== Q8SCP8 PHIKZ264, Pseudomonas phage phiKZ ==

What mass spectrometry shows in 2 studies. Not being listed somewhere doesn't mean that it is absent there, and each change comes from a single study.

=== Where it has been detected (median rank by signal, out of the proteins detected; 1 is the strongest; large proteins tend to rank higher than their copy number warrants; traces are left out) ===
• cultured cells (Pseudomonas aeruginosa with Pseudomonas phage phiKZ): rank 370 of 3000 (2 studies, 260 to 470)

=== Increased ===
• Pseudomonas aeruginosa cells grown in culture | phiKZ infection (5 min) vs uninfected, without Juk | 21x (n=3)

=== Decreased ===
• Pseudomonas aeruginosa cells grown in culture | Juk-expressing vs Juk-lacking cells, both infected with phiKZ for 5 min | 3.3x (n=3)